# DVL3, Dishevelled segment polarity protein 3 in Sus scrofa

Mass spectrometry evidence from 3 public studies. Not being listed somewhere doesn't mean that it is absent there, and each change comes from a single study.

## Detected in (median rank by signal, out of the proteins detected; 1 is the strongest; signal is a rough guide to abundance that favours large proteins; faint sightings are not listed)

- pancreas; rank 3800 of 6900 (1 study)
- pancreatic ductal organoids; rank 4300 of 8300 (1 study)
- anterior pituitary cells; rank 4200 of 6400 (1 study)